## Human plasma lipids 4 hours after a borage oil (gamma-linolenic acid) meal compared with the fasting baseline

Healthy adults ate a test meal made with borage oil, which is rich in gamma-linolenic acid (GLA, an omega-6 18:3 fatty acid). Plasma was compared between samples taken before the meal and 4 hours afterwards. Lipids were measured by reversed-phase LC-MS on a QTOF instrument in positive mode, with amounts estimated from class-specific internal standards.

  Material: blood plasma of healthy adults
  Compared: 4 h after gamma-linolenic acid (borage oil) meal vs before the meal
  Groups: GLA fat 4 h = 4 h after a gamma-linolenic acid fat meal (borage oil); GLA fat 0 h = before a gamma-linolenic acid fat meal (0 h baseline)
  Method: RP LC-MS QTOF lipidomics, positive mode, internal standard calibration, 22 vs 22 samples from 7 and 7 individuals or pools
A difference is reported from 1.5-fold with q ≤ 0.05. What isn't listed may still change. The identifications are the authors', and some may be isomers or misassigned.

Of 257 compounds compared, 41 were higher and none lower in “GLA fat 4 h” than in “GLA fat 0 h”.

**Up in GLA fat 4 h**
TG 54:8: 57-fold, 22/22 agree; TG 48:5: 42-fold, 22/22 agree; TG 48:4: 26-fold, 22/22 agree; TG 42:2: 19-fold, 22/22 agree; TG 46:3: 16-fold, 22/22 agree; TG 60:4: 16-fold, 22/22 agree; TG 44:2: 15-fold, 22/22 agree; TG 48:6: 11-fold, 22/22 agree; TG 58:4: 11-fold, 22/22 agree; TG 42:1: 10-fold, 22/22 agree; TG 50:5: 10-fold, 22/22 agree; TG 40:0: 9.7-fold, 22/22 agree; DG 36:5: 9.3-fold, 22/22 agree.
TG 46:2: 9-fold, 22/22 agree; TG 52:6: 8.9-fold, 22/22 agree; TG 58:3: 8.9-fold, 22/22 agree; TG 54:7: 8.3-fold, 22/22 agree; TG 60:5: 8-fold, 22/22 agree; TG 60:6: 7.7-fold, 22/22 agree; TG 52:5: 7.2-fold, 22/22 agree; TG 60:3: 7-fold, 22/22 agree; TG 48:3: 6.9-fold, 22/22 agree; TG 42:0: 6.7-fold, 22/22 agree; TG 58:5: 6.3-fold, 22/22 agree; TG 44:1: 6-fold, 22/22 agree; TG 56:9: 5.4-fold, 22/22 agree.
TG 62:3: 5-fold, 22/22 agree; TG 46:1: 4.4-fold, 21/22 agree; TG 44:0: 4.4-fold, 22/22 agree; TG 56:2: 4.1-fold, 22/22 agree; TG 58:2: 3.9-fold, 22/22 agree; TG 56:3: 3.9-fold, 22/22 agree; TG 54:6: 3.6-fold, 21/22 agree; LPC 18:3: 3.5-fold, 22/22 agree; TG 56:4: 3.2-fold, 21/22 agree; TG 60:2: 2.6-fold, 21/22 agree; TG 58:6: 2.6-fold, 20/22 agree; TG 56:1: 2.6-fold, 20/22 agree; LPE 18:2: 1.8-fold, 22/22 agree.
PE 36:1: 1.7-fold, 21/22 agree; PC 34:3: 1.6-fold, 21/22 agree.

Two groups of triglycerides rise. Highly unsaturated species such as TG 54:8, TG 48:5 and TG 60:6 likely carry dietary 18:3 chains, and LPC 18:3 and DG 36:5 also increase. Short, largely saturated species such as TG 40:0 and TG 42:0 rise as well. The 22 samples in each group are repeat test days from only 7 individuals, not 22 independent subjects.